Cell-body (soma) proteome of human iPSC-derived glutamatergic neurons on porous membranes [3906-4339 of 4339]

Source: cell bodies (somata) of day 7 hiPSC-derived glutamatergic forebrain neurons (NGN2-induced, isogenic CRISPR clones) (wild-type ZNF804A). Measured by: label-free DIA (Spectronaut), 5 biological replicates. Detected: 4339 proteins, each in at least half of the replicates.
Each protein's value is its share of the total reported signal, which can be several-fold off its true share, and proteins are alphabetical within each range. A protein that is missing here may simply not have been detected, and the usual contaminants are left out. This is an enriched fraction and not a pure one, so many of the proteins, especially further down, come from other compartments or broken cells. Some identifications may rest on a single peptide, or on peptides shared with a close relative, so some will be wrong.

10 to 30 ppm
- ABCA3 [Q99758] — known location: endosome and multivesicular body membrane
- BCKDK [O14874] — known location: mitochondrion
- CNTNAP1 [P78357] — known location: membrane and cell junction
- COMMD4 [Q9H0A8] — known location: cytoplasm and nucleus
- CTH [P32929] — known location: cytoplasm
- FN3K [Q9H479]
- GCSH [P23434] — known location: mitochondrion
- GPD1L [Q8N335] — known location: cytoplasm
- GPRASP2 [Q96D09]
- HPF1 [Q9NWY4] — known location: chromosome and nucleus
- JMJD6 [Q6NYC1] — known location: nucleus and nucleoplasm
- MAP2K3 [P46734]
- MAP3K7 [O43318] — known location: cytoplasm and cell membrane
- MIOS [Q9NXC5] — known location: lysosome
- OXR1 [Q8N573] — known location: mitochondrion
- PAXBP1 [Q9Y5B6] — known location: nucleus
- PDE6D [O43924] — known location: cytoplasm and cytosol
- PRUNE1 [Q86TP1] — known location: cytoplasm and nucleus
- PYGO2 [Q9BRQ0] — known location: nucleus
- RHBDD2 [Q6NTF9] — known location: Golgi
- SDF2 [Q99470] — known location: secreted
- TAF10 [Q12962] — known location: nucleus
- TBK1 [A0A494C045]
- TMED2 [Q15363] — known location: cytoplasmic vesicle membrane and cytoplasmic vesicle
- TRIM27 [P14373] — known location: nucleus and cytoplasm
- TTC28 [Q96AY4] — known location: cytoplasm and cytoskeleton
- UBP1 [Q9NZI7] — known location: nucleus
- UNK [Q9C0B0] — known location: cytoplasm
- USP8 [P40818] — known location: cytoplasm and nucleus

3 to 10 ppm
- AAMP [Q13685] — known location: cell membrane and cytoplasm
- ABLIM1 [O14639] — known location: cytoplasm and cytoskeleton
- ACO1 [P21399] — known location: cytoplasm and cytosol
- ACOT7L [Q6ZUV0] — known location: cytoplasm
- ACSF3 [Q4G176] — known location: mitochondrion
- ACYP1 [P07311]
- ADAP1 [O75689] — known location: nucleus and cytoplasm
- ADCY9 [O60503] — known location: cell membrane
- AGO2 [Q9UKV8] — known location: cytoplasm and p-body
- AGPAT4 [Q9NRZ5] — known location: endoplasmic reticulum
- AGTPBP1 [Q9UPW5] — known location: cytoplasm and cytosol
- AKR1C2 [P52895] — known location: cytoplasm and cytosol
- ALAD [P13716] — known location: cytoplasm and cytosol
- ALK [Q9UM73] — known location: cell membrane
- ALPL [P05186] — known location: cell membrane and extracellular vesicle membrane
- ANAPC5 [Q9UJX4] — known location: nucleus and cytoplasm
- ANAPC7 [Q9UJX3] — known location: cytoplasm and cytoskeleton
- ANGEL2 [Q5VTE6]
- ANKLE2 [Q86XL3] — known location: endoplasmic reticulum
- ANKRD46 [Q86W74] — known location: membrane
- ANKRD50 [Q9ULJ7] — known location: endosome
- ANO6 [Q4KMQ2] — known location: cell membrane
- APIP [Q96GX9] — known location: cytoplasm
- APOE [P02649] — known location: secreted and extracellular space
- APPL2 [Q8NEU8] — known location: early endosome membrane and nucleus
- ARF6 [P62330] — known location: cytoplasm and cytosol
- ARFGEF2 [Q9Y6D5] — known location: cytoplasm and membrane
- ARHGEF1 [Q92888] — known location: cytoplasm and membrane
- ARHGEF10L [Q9HCE6] — known location: cytoplasm
- ARHGEF12 [Q9NZN5] — known location: cytoplasm and membrane
- ARHGEF18 [Q6ZSZ5] — known location: cytoplasm and cytoskeleton
- ARID2 [Q68CP9] — known location: nucleus
- ARIH2 [O95376] — known location: nucleus and cytoplasm
- ARRB1 [P49407] — known location: cytoplasm and nucleus
- ARSA [P15289] — known location: endoplasmic reticulum and lysosome
- ASPH [Q12797] — known location: endoplasmic reticulum and sarcoplasmic reticulum membrane
- ATE1 [A0A8I5KNT9]
- ATG2B [Q96BY7] — known location: preautophagosomal structure membrane and lipid droplet
- ATG4B [Q9Y4P1] — known location: cytoplasm and cytosol
- ATG5 [Q9H1Y0] — known location: cytoplasm and preautophagosomal structure membrane
- ATP2B2 [Q01814] — known location: cell membrane and synapse
- ATP2B4 [P23634] — known location: cell membrane and cell projection
- AUP1 [Q9Y679] — known location: endoplasmic reticulum and lipid droplet
- B4GAT1 [O43505] — known location: Golgi
- BACH2 [Q9BYV9] — known location: cytoplasm and nucleus
- BCAT2 [O15382] — known location: mitochondrion
- BICRA [Q9NZM4] — known location: nucleus
- BLOC1S1 [P78537] — known location: mitochondrion and cytoplasm
- BLTP3A [Q6BDS2] — known location: late endosome
- BMS1 [Q14692] — known location: nucleus and nucleolus
- BRI3BP [Q8WY22] — known location: mitochondrion
- BUD31 [P41223] — known location: nucleus
- CAMK4 [Q16566] — known location: cytoplasm and nucleus
- CAMSAP2 [Q08AD1] — known location: cytoplasm and cytoskeleton
- CBLL1 [Q75N03] — known location: nucleus and nucleoplasm
- CCZ1B/CCZ1 [P86790] — known location: lysosome
- CD2AP [Q9Y5K6] — known location: cytoplasm and cytoskeleton
- CDK12 [Q9NYV4] — known location: nucleus
- CDK16 [Q00536] — known location: cytoplasm and cytoplasmic vesicle
- CDK8/CDK19 [P49336] — known location: nucleus
- CDK9 [P50750] — known location: nucleus and cytoplasm
- CENPB [P07199] — known location: nucleus and chromosome
- CHML [P26374] — known location: cytoplasm and cytosol
- CHRDL2 [Q6WN34] — known location: secreted and cytoplasm
- CHUK [O15111] — known location: cytoplasm and nucleus
- CLGN [O14967] — known location: endoplasmic reticulum
- CLU [P10909] — known location: secreted and cytoplasm
- CNOT6L/CNOT6 [Q96LI5] — known location: cytoplasm and nucleus
- COASY [Q13057] — known location: cytoplasm and mitochondrion
- COG2 [Q14746] — known location: Golgi
- COQ5 [Q5HYK3] — known location: mitochondrion
- COQ9 [O75208] — known location: mitochondrion
- COX15 [Q7KZN9] — known location: mitochondrion
- CRELD1 [A0A669KAV0]
- CSNK1D [P48730] — known location: cytoplasm and nucleus
- CSRP1 [P21291] — known location: nucleus
- CUTC [Q9NTM9] — known location: cytoplasm and nucleus
- CWC15 [Q9P013] — known location: nucleus
- CXCR4 [P61073] — known location: cell membrane and cell junction
- CXXC1 [Q9P0U4] — known location: nucleus
- DCAF1 [Q9Y4B6] — known location: cytoplasm and nucleus
- DCBLD2 [Q96PD2] — known location: membrane
- DCP1A [Q9NPI6] — known location: cytoplasm and p-body
- DCTN6 [O00399] — known location: cytoplasm and cytoskeleton
- DDX10 [Q13206] — known location: cytoplasm and nucleus
- DHRS11 [Q6UWP2] — known location: secreted
- DISP2 [A7MBM2] — known location: membrane
- DLG5 [Q8TDM6] — known location: cell junction and cell membrane
- DNAJB5 [O75953]
- DNAJC13 [O75165] — known location: early endosome and early endosome membrane
- DPH2 [Q9BQC3]
- DPP6 [P42658] — known location: cell membrane
- DPP9 [Q86TI2] — known location: cytoplasm and cytosol
- DTNA [A0A7P0T8G2]
- Transmembrane 9 superfamily member (E9PSI1)
- EBF2 [Q9HAK2] — known location: nucleus
- ECD [O95905] — known location: cytoplasm and nucleus
- ECI2 [O75521] — known location: mitochondrion and peroxisome
- EFHD2 [Q96C19] — known location: membrane raft
- EFNB1 [P98172] — known location: cell membrane and membrane raft
- EGFR [P00533] — known location: cell membrane and endoplasmic reticulum
- ELP3 [Q9H9T3] — known location: cytoplasm and nucleus
- EMSY [Q7Z589] — known location: nucleus
- EPB41L4A [Q9HCS5] — known location: cytoplasm and cytoskeleton
- EPHX2 [P34913] — known location: cytoplasm and peroxisome
- ERAP1 [Q9NZ08] — known location: endoplasmic reticulum
- ERCC1 [P07992] — known location: nucleus and cytoplasm
- ETFDH [Q16134] — known location: mitochondrion
- ETNK1 [Q9HBU6] — known location: cytoplasm
- EVL [Q9UI08] — known location: cytoplasm and cytoskeleton
- EXD2 [Q9NVH0] — known location: mitochondrion and nucleus
- F8A1 [P23610] — known location: cytoplasm and nucleus
- FAIM [Q9NVQ4] — known location: cytoplasm
- FAM107B [Q9H098]
- FAM91A1 [Q658Y4] — known location: Golgi and cytoplasmic vesicle
- FASTKD5 [Q7L8L6] — known location: mitochondrion
- FAT3 [Q8TDW7] — known location: membrane
- FBLL1 [A6NHQ2] — known location: nucleus and nucleolus
- FBXO3 [Q9UK99] — known location: nucleus
- FER1L6 [Q2WGJ9] — known location: membrane
- FHIP1B [Q8N612]
- FNDC3A [Q9Y2H6] — known location: Golgi
- FNTB [P49356]
- FRY [Q5TBA9] — known location: cytoplasm and cytoskeleton
- GAB2 [Q9UQC2] — known location: cytoplasm and cell membrane
- GBE1 [Q04446]
- GCC2 [Q8IWJ2] — known location: cytoplasm and Golgi
- GGA3 [Q9NZ52] — known location: Golgi and endosome membrane
- GLT8D1 [Q68CQ7] — known location: membrane
- GOLGA7 [Q7Z5G4] — known location: Golgi
- GOLT1B [Q9Y3E0] — known location: Golgi
- GPC4 [O75487] — known location: cell membrane and secreted
- GREB1 [Q4ZG55] — known location: membrane
- GSDME [O60443] — known location: cell membrane and cytoplasm
- GSTM3 [P21266] — known location: cytoplasm
- GTF2H2/GTF2H2C [Q13888] — known location: nucleus
- GTF2H4 [Q92759] — known location: nucleus
- GTPBP3 [Q969Y2] — known location: mitochondrion and cytoplasm
- GTPBP6 [O43824]
- H1-0 [P07305] — known location: nucleus and chromosome
- HDAC4/HDAC5 [P56524] — known location: nucleus and cytoplasm
- HEBP2 [Q9Y5Z4] — known location: cytoplasm and mitochondrion
- HERC2 [O95714] — known location: cytoplasm and cytoskeleton
- HEXIM1 [O94992] — known location: nucleus and cytoplasm
- HK2 [P52789] — known location: mitochondrion and cytoplasm
- HS6ST1 [O60243] — known location: membrane
- IBA57 [Q5T440] — known location: mitochondrion
- IDS [P22304] — known location: lysosome
- IGFBPL1 [Q8WX77] — known location: secreted
- IGSF8 [Q969P0] — known location: cell membrane
- ILVBL [A1L0T0] — known location: endoplasmic reticulum
- INPP5A [Q14642] — known location: cell membrane and cell projection
- INTS14 [Q96SY0] — known location: nucleus
- INTS2 [Q9H0H0] — known location: nucleus and cytoplasm
- IRF2BPL [Q9H1B7] — known location: nucleus
- ISOC2 [Q96AB3] — known location: cytoplasm and nucleus
- ISY1 [Q9ULR0] — known location: nucleus
- KCTD10 [Q9H3F6] — known location: nucleus
- KDM1B [Q8NB78] — known location: nucleus and chromosome
- KDM4A [O75164] — known location: nucleus
- KGD4 [P82909] — known location: mitochondrion
- KIF5A [Q12840] — known location: cytoplasm and perinuclear region
- L1TD1 [Q5T7N2]
- LRFN3 [Q9BTN0] — known location: cell membrane and cell projection
- LRRC8D [Q7L1W4] — known location: cell membrane and endoplasmic reticulum
- LYSMD1 [Q96S90]
- MAN2B2 [Q9Y2E5] — known location: secreted
- MANEAL [Q5VSG8] — known location: Golgi
- MAP1LC3A [Q9H492] — known location: cytoplasmic vesicle and autophagosome membrane
- MAPK7 [Q13164] — known location: cytoplasm and nucleus
- MBD1 [K7EPZ6]
- MBOAT7 [Q96N66] — known location: endoplasmic reticulum
- MECR [Q9BV79] — known location: mitochondrion and cytoplasm
- MED20 [Q9H944] — known location: nucleus
- MED6 [O75586] — known location: nucleus
- MEMO1 [Q9Y316]
- MEPCE [Q7L2J0] — known location: nucleus
- METTL1 [Q9UBP6] — known location: nucleus
- METTL13 [Q8N6R0] — known location: cytoplasm and nucleus
- Mgu [P10746] — known location: cytoplasm and cytosol
- MIEN1 [Q9BRT3] — known location: cytoplasm and cytosol
- MLST8 [Q9BVC4] — known location: lysosome and cytoplasm
- MLYCD [O95822] — known location: cytoplasm and mitochondrion
- MORF4L1 [Q9UBU8] — known location: nucleus
- MPP3 [Q13368] — known location: cell membrane and apical cell membrane
- MPP7 [Q5T2T1] — known location: membrane and lateral cell membrane
- MRI1 [Q9BV20] — known location: nucleus and cytoplasm
- MRPL20 [Q9BYC9] — known location: mitochondrion
- MRTFA [Q969V6] — known location: cytoplasm and nucleus
- MSTO1 [Q9BUK6] — known location: mitochondrion and cytoplasm
- MT-ND4 [P03905] — known location: mitochondrion
- MTCL2 [O94964] — known location: cytoplasm and cytoskeleton
- MTMR14 [Q8NCE2] — known location: cytoplasm
- MYL6B [P14649]
- N4BP1 [O75113] — known location: cytoplasm and cytosol
- NCKIPSD [Q9NZQ3] — known location: nucleus
- NCOA6 [Q14686] — known location: nucleus
- NDRG2 [Q9UN36] — known location: cytoplasm and perinuclear region
- NDUFAF1 [Q9Y375] — known location: mitochondrion
- NDUFB5 [O43674] — known location: mitochondrion
- NDUFB6 [O95139] — known location: mitochondrion
- NDUFS5 [O43920] — known location: mitochondrion
- NF1 [P21359] — known location: nucleus and nucleolus
- NKAPL/NKAP [Q5M9Q1] — known location: nucleus
- NMT2 [O60551] — known location: cytoplasm and membrane
- NOP53 [Q9NZM5] — known location: nucleus and nucleolus
- NSD2 [O96028] — known location: nucleus and chromosome
- NT5DC1 [Q5TFE4]
- NUBP2 [Q9Y5Y2] — known location: nucleus and cytoplasm
- NUCB2 [P80303] — known location: Golgi and membrane
- NUDT1 [P36639] — known location: cytoplasm and cytosol
- NUDT12 [Q9BQG2] — known location: cytoplasm and peroxisome
- NUDT9 [Q9BW91] — known location: mitochondrion
- OTUD4 [Q01804] — known location: cytoplasm and nucleus
- OTUD6B [Q8N6M0]
- PANX1 [Q96RD7] — known location: cell membrane and endoplasmic reticulum
- PARVA [Q9NVD7] — known location: cell junction and focal adhesion
- PBLD [P30039]
- PBX1 [P40424] — known location: nucleus
- PCDH17 [O14917] — known location: cell membrane
- PCDH9 [Q9HC56] — known location: cell membrane
- PCDHB15 [Q9Y5E8] — known location: cell membrane
- PCF11 [O94913] — known location: nucleus
- PCID2 [Q5JVF3] — known location: cytoplasm and nucleus
- PCIF1 [Q9H4Z3] — known location: nucleus
- PCM1 [Q15154] — known location: cytoplasm and cytoskeleton
- PDXK [O00764] — known location: cytoplasm and cytosol
- PHACTR4 [Q8IZ21] — known location: cytoplasm and cell projection
- PHPT1 [Q9NRX4] — known location: cytoplasm
- PIGK [Q92643] — known location: endoplasmic reticulum
- PIP4P1 [Q86T03] — known location: late endosome membrane and lysosome
- PITPNC1 [Q9UKF7] — known location: cytoplasm
- PLCB4 [A0A7P0MRI8]
- PLIN3 [O60664] — known location: lipid droplet and endosome membrane
- PLPP6 [Q8IY26] — known location: endoplasmic reticulum and nucleus
- POGK [Q9P215] — known location: nucleus
- POLG2 [Q9UHN1] — known location: mitochondrion
- POU4F1 [Q01851] — known location: nucleus and cytoplasm
- PPARGC1B [H0Y713]
- PPFIA2 [O75334] — known location: cytoplasm and cell surface
- PPHLN1 [F8W6A0]
- PPM1H [Q9ULR3] — known location: nucleus and cytoplasm
- PPWD1 [Q96BP3] — known location: nucleus
- PRPSAP1 [Q14558]
- PSMG1 [O95456] — known location: cytoplasm and endoplasmic reticulum
- PTBP3 [O95758]
- PTP4A2/PTP4A1 [Q12974] — known location: cell membrane and early endosome
- PTPN13 [Q12923] — known location: cytoplasm and cytoskeleton
- PTPN2 [P17706] — known location: endoplasmic reticulum and nucleus
- PTPRA [P18433] — known location: cell membrane and cell junction
- PTPRG [P23470] — known location: membrane
- PWWP2A [Q96N64] — known location: nucleus
- PXN [P49023] — known location: cytoplasm and cytoskeleton
- QRSL1 [Q9H0R6] — known location: mitochondrion
- RAB23 [Q9ULC3] — known location: cell membrane and cytoplasm
- RAB34 [Q9BZG1] — known location: cytoplasm and Golgi
- RAB35 [Q15286] — known location: cell membrane and membrane
- RAB3D [O95716] — known location: cell membrane
- RALGAPA1 [Q6GYQ0] — known location: cytoplasm and nucleus
- RAP1GAP2 [Q684P5] — known location: cytoplasm and perinuclear region
- RAP2B [P61225] — known location: recycling endosome membrane
- RBBP6 [Q7Z6E9] — known location: nucleus and nucleolus
- RBFOX3 [A6NFN3] — known location: nucleus and cytoplasm
- RBKS [Q9H477] — known location: cytoplasm and nucleus
- RBM43 [Q6ZSC3]
- RBM45 [Q8IUH3] — known location: cytoplasm and nucleus
- RBMX2 [Q9Y388] — known location: nucleus
- RBSN [Q9H1K0] — known location: cell membrane and early endosome membrane
- REPS2 [Q8NFH8] — known location: cytoplasm
- RERE [Q9P2R6] — known location: nucleus
- RFT1 [Q96AA3] — known location: endoplasmic reticulum
- RIDA [P52758] — known location: cytoplasm and nucleus
- RNASEH2A [O75792] — known location: nucleus
- RNF170 [Q96K19] — known location: endoplasmic reticulum
- ROCK2 [O75116] — known location: cytoplasm and cell membrane
- RPAP1 [Q9BWH6] — known location: nucleus
- RPL7L1 [Q6DKI1]
- RPS6KA3 [P51812] — known location: nucleus and cytoplasm
- RSBN1L [Q6PCB5] — known location: nucleus
- RSL24D1 [Q9UHA3] — known location: nucleus and nucleolus
- RSPRY1 [Q96DX4] — known location: secreted
- RUFY1 [Q96T51] — known location: early endosome membrane
- S100A9 [P06702] — known location: secreted and cytoplasm
- SBNO1 [A3KN83] — known location: nucleus
- SDE2 [Q6IQ49] — known location: nucleus and cytoplasm
- SEMA6A [Q9H2E6] — known location: cell membrane
- SEMA6B [Q9H3T3] — known location: cell membrane
- SERINC1 [Q9NRX5] — known location: endoplasmic reticulum
- SERPING1 [P05155] — known location: secreted
- SETD1A [O15047] — known location: nucleus and chromosome
- SETD2 [A0A1W2PPX9]
- SFSWAP [Q12872] — known location: nucleus
- SGIP1 [Q9BQI5] — known location: membrane and clathrin-coated pit
- SH3BGRL2 [Q9UJC5] — known location: nucleus
- SH3PXD2A [Q5TCZ1] — known location: cytoplasm and cell projection
- SIAE [Q9HAT2] — known location: lysosome and cytoplasm
- SLC18A3 [Q16572] — known location: cytoplasmic vesicle and secretory vesicle
- SLC22A15 [Q8IZD6] — known location: cell membrane
- SLC35E1 [Q96K37] — known location: membrane
- SLC4A7 [E9PFN4]
- SLC52A2 [Q9HAB3] — known location: cell membrane
- SLC5A6 [Q9Y289] — known location: cell membrane and apical cell membrane
- SLC8A2 [Q9UPR5] — known location: cell membrane and basolateral cell membrane
- SLC9A6 [Q92581] — known location: endosome membrane and recycling endosome membrane
- SMAD1 [Q15797] — known location: cytoplasm and nucleus
- SMC4 [Q9NTJ3] — known location: nucleus and cytoplasm
- SMG8 [Q8ND04]
- SMYD3 [Q9H7B4] — known location: cytoplasm and nucleus
- SPINDOC [Q9BUA3] — known location: nucleus and chromosome
- STARD7 [Q9NQZ5] — known location: mitochondrion
- STK25 [O00506] — known location: cytoplasm and Golgi
- STON2 [Q8WXE9] — known location: cytoplasm and membrane
- STX5 [Q13190] — known location: endoplasmic reticulum and Golgi
- STX6 [O43752] — known location: Golgi and recycling endosome membrane
- STXBP3 [O00186] — known location: cytoplasm and cytosol
- SYAP1 [Q96A49] — known location: cytoplasm and perinuclear region
- TAF6L [Q9Y6J9] — known location: nucleus
- TBC1D4 [O60343] — known location: cytoplasm
- TECPR1 [Q7Z6L1] — known location: cytoplasmic vesicle and autophagosome membrane
- THBS3 [P49746]
- THG1L [Q9NWX6] — known location: cytoplasm and mitochondrion
- TIMMDC1 [Q9NPL8] — known location: mitochondrion
- TJAP1 [Q5JTD0] — known location: Golgi and cell junction
- TMA16 [Q96EY4] — known location: nucleus
- TMBIM6 [F8VR05]
- TMCC1 [O94876] — known location: endoplasmic reticulum
- TMEM132E [Q6IEE7] — known location: membrane
- TMEM147 [Q9BVK8] — known location: endoplasmic reticulum and nucleus
- TMEM164 [Q5U3C3] — known location: membrane
- TMEM245 [Q9H330] — known location: membrane
- TMTC2 [Q8N394] — known location: membrane and endoplasmic reticulum
- TMTC3 [Q6ZXV5] — known location: membrane and endoplasmic reticulum
- TNC [P24821] — known location: secreted and extracellular space
- TRAPPC11 [Q7Z392] — known location: Golgi
- TRAPPC12 [Q8WVT3] — known location: endoplasmic reticulum and nucleus
- TRAPPC8 [Q9Y2L5] — known location: Golgi
- TRAPPC9 [Q96Q05] — known location: Golgi and endoplasmic reticulum
- TRIM72 [Q6ZMU5] — known location: cell membrane and sarcolemma
- TRIOBP [Q9H2D6] — known location: nucleus and cytoplasm
- TRIP13 [Q15645]
- TRMT1 [Q9NXH9] — known location: mitochondrion and nucleus
- TRMT1L [Q7Z2T5] — known location: nucleus and nucleolus
- TSC1 [Q92574] — known location: lysosome and cytoplasm
- TSR1 [Q2NL82] — known location: nucleus and nucleolus
- TTC9 [Q92623]
- TTI1 [O43156] — known location: cytoplasm
- TTL [Q8NG68]
- TUT7 [Q5VYS8] — known location: cytoplasm
- UBA5 [Q9GZZ9] — known location: cytoplasm and nucleus
- URI1 [O94763] — known location: nucleus and cytoplasm
- VCAN [P13611] — known location: secreted and extracellular space
- VIPAS39 [Q9H9C1] — known location: cytoplasm and cytoplasmic vesicle
- VMA12 [Q8N511] — known location: cytoplasmic vesicle and copi-coated vesicle membrane
- VPS50 [Q96JG6] — known location: recycling endosome and membrane
- WDR11 [Q9BZH6] — known location: cytoplasm and cytoskeleton
- WDR43 [Q15061] — known location: nucleus and nucleolus
- WDR75 [Q8IWA0] — known location: nucleus and nucleolus
- ZBTB10 [Q96DT7] — known location: nucleus
- ZC3H7A [Q8IWR0] — known location: nucleus
- ZFP91 [Q96JP5] — known location: nucleus
- ZFTRAF1 [P0DTL6] — known location: cytoplasm and perinuclear region
- ZNF316 [A6NFI3] — known location: nucleus
- ZNF574 [Q6ZN55] — known location: nucleus
- ZNF592 [Q92610] — known location: nucleus

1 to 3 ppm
- ACTR3B [Q9P1U1] — known location: cytoplasm and cytoskeleton
- ADD3 [Q9UEY8] — known location: cytoplasm and cytoskeleton
- ALG3 [Q92685] — known location: endoplasmic reticulum
- ANKHD1 [Q8IWZ3] — known location: cytoplasm
- ARHGEF2 [Q92974] — known location: cytoplasm and cytoskeleton
- ARK2N [Q96B23] — known location: nucleus
- ATP1B2 [P14415] — known location: cell membrane
- ATXN3 [P54252] — known location: nucleus and lysosome
- BID [P55957] — known location: cytoplasm and mitochondrion
- CLTB [P09497] — known location: cytoplasmic vesicle membrane and membrane
- CNOT11 [Q9UKZ1] — known location: cytoplasm and nucleus
- COG6 [Q9Y2V7] — known location: Golgi
- COMMD9 [Q9P000] — known location: nucleus and cytoplasmic vesicle
- DOCK4 [Q8N1I0] — known location: cell membrane and cell projection
- EYA3 [Q99504] — known location: cytoplasm and nucleus
- FNBP1 [Q96RU3] — known location: cytoplasm and cytoskeleton
- FTSJ3 [Q8IY81] — known location: nucleus and nucleolus
- GSE1 [Q14687]
- INSR [P06213] — known location: cell membrane and late endosome
- KIAA1191 [Q96A73] — known location: cytoplasm
- KIF3B [O15066] — known location: cytoplasm and cytoskeleton
- KRTCAP2 [Q8N6L1] — known location: endoplasmic reticulum
- MAGI1 [Q96QZ7] — known location: cell junction and tight junction
- MAN2C1 [Q9NTJ4] — known location: cytoplasm
- MRGBP [Q9NV56] — known location: nucleus
- PARP4 [Q9UKK3] — known location: cytoplasm and nucleus
- PMM1 [Q92871] — known location: cytoplasm
- PPP6R1 [Q9UPN7] — known location: cytoplasm
- PRKY/PRKX [O43930]
- RAPGEF4 [Q8WZA2] — known location: cytoplasm and membrane
- RASSF2 [P50749] — known location: nucleus and cytoplasm
- SCRN2 [Q96FV2]
- SDC2 [P34741] — known location: membrane
- SMG9 [Q9H0W8]
- TMEM165 [Q9HC07] — known location: Golgi
- TRAF2 [Q12933] — known location: cytoplasm
- USP19 [O94966] — known location: endoplasmic reticulum
- VAMP7 [P51809] — known location: cytoplasmic vesicle and secretory vesicle membrane

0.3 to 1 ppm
- PPFIBP1 [Q86W92] — known location: cytoplasm and cell cortex
- TRMT61A [Q96FX7] — known location: nucleus

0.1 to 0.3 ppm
- ATP11C [Q8NB49] — known location: cell membrane and endoplasmic reticulum